== Bmp1 – Metalloendopeptidase in Rattus norvegicus ==

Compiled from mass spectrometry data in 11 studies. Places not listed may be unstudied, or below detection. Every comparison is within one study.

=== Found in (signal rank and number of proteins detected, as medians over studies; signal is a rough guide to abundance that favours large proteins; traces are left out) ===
cardiomyocytes: no. 1500 of 5500 (1 study)
cultured neuronal cells: no. 2900 of 6300 (1 study)
atrial cardiomyocytes: no. 2700 of 4400 (1 study)
bone marrow mesenchymal stromal cells: no. 3800 of 7300 (1 study)
INS-1E cells: no. 4700 of 10000 (1 study)

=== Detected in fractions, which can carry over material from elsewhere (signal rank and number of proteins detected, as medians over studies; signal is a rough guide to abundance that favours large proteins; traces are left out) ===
cortical neurons, cell surface: no. 120 of 830 (1 study)
L6 myoblasts, membranes: no. 1200 of 6200 (1 study)
INS-1E cells, nucleus: no. 1900 of 9300 (1 study)

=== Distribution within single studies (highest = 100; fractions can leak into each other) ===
fractions of INS-1E cells: nucleus 100, membranes 22, whole 19, cytoplasm 6

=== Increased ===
membrane-enriched fraction of rat L6 myoblast cell line differentiated into myotubes | 3 days of differentiation vs undifferentiated myoblasts | 1.6-fold (n=3)
membrane-enriched fraction of rat L6 myoblast cell line differentiated into myotubes | 7-day myotubes vs undifferentiated myoblasts | 2.4-fold (n=3)
lung tissue of rats | 24 h after oleic acid vs before treatment | 2-fold (n=3)
neonatal rat ventricular myocytes in culture | Tbx18 transduction vs GFP transduction | 2-fold (n=5)

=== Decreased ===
rat INS-1E insulinoma cells | thapsigargin 200 nM (24 h) vs untreated | 1.3-fold (n=2)

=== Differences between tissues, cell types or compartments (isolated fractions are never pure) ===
femoral bone tissue of rats | defect callus with scaffold vs contralateral bone, non-diabetic rats, 21 days | 1.8-fold lower (n=4)
Rattus norvegicus INS-1E cells | cytoplasm vs total lysate | 4.1-fold lower (n=3)
Rattus norvegicus INS-1E cells | nucleus vs total lysate | 4.8-fold higher (n=3)